**Cd248, CD248 antigen, endosialin (Predicted) in Rattus norvegicus [D3ZN06]**

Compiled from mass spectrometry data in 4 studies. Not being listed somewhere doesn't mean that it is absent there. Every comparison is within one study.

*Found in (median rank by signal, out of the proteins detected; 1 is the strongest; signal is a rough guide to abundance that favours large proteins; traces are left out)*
  cerebrospinal fluid [rank 420 of 990 (1 study)]
  urine [rank 730 of 1900 (1 study)]

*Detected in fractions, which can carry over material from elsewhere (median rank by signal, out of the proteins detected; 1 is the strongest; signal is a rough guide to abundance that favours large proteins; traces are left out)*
  L6 myoblasts, membranes [rank 1400 of 6200 (1 study)]

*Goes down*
  membrane-enriched fraction of rat L6 myoblast cell line differentiated into myotubes | 3 days of differentiation vs undifferentiated myoblasts | 2.1× (n=3)
  membrane-enriched fraction of rat L6 myoblast cell line differentiated into myotubes | 7-day myotubes vs undifferentiated myoblasts | 3.7× (n=3)

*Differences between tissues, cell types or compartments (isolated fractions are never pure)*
  femoral bone tissue of rats | defect callus with scaffold vs contralateral bone, non-diabetic rats, 21 days | 1.6× lower (n=4)